# CELE_F52E4.5, Fucose-specific lectin, Caenorhabditis elegans [Q20675]

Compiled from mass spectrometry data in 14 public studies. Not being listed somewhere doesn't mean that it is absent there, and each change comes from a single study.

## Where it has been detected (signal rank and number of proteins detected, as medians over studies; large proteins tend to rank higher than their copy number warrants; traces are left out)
- dauer larva  #980 of 3100 (1 study)
- larva  #1800 of 3300 (1 study)
- whole organism  #2200 of 4900 (3 studies, 2100 to 2300)
- whole body  #2300 of 5100 (3 studies, 2200 to 2400)
- young adult  #2700 of 5200 (2 studies, 2400 to 3000)
- whole animal  #3000 of 4300 (1 study)

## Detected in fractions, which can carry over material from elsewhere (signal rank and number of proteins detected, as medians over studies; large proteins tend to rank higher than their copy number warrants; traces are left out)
- whole-animal lysate, soluble fraction  #1200 of 4000 (1 study)

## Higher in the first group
- adult day 10 vs adult day 1 [single whole adult Caenorhabditis elegans worms]: 2.9x (n=10)
- adult day 5 vs adult day 1 [single whole adult Caenorhabditis elegans worms]: 3.8x (n=11)
- UV-B (60 mJ/cm2, 6 h) vs mock treatment [whole L1 larvae of Caenorhabditis elegans (wild type N2)]: 1.6x (n=5)
- UV-B (60 mJ/cm2, 6 h) vs mock treatment [whole L1 larvae of Caenorhabditis elegans lin-52(n771) mutants]: 1.8x (n=5)
- day 6 vs day 0, wild type [insoluble protein aggregates from Caenorhabditis elegans]: 5.7x (n=3)
- day 5 vs day 1 of adulthood, wild type [whole adult C. elegans worms]: 1.7x (n=4)
- day 15 vs day 1 of adulthood, wild type [whole adult C. elegans worms]: 3.1x (n=4)
- tif-1A RNAi vs control RNAi at adult day 12 [whole adult Caenorhabditis elegans worms fed E. coli HT115]: 1.6x (n=5)
- adult day 12 vs adult day 2, both control RNAi [whole adult Caenorhabditis elegans worms fed E. coli HT115]: 2.3x (n=5)

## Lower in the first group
- L3 larvae (exiting dauer) vs dauer larvae [whole daf-2(e1370) mutant Caenorhabditis elegans larvae]: 5.8x (n=3)